**Bos taurus LECT2 Leukocyte cell-derived chemotaxin-2**

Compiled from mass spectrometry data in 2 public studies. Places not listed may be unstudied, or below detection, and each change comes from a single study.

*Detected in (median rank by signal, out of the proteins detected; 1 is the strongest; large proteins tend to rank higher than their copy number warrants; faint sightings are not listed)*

  blood serum [rank 240 of 400 (1 study)]

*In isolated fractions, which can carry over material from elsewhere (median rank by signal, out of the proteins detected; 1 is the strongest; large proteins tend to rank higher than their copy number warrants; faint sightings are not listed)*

  articular cartilage, culture medium [rank 100 of 470 (1 study)]

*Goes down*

  TNFα/IL-6/sIL-6R cytokines vs untreated — culture medium of knee articular cartilage explants from 1-2-week-old calves — 2.6-fold (n=3)
  dexamethasone vs untreated — culture medium of knee articular cartilage explants from 1-2-week-old calves — 2-fold (n=3)